Nak Numb-associated kinase, isoform A, Drosophila melanogaster [Q9VJ30]

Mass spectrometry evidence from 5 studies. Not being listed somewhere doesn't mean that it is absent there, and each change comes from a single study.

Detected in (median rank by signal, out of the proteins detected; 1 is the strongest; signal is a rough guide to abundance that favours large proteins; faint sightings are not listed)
- head; rank 2100 of 5300 (3 studies, 1700 to 2200)
- testis; rank 3200 of 5700 (1 study)
- prepupa; rank 3500 of 6900 (1 study)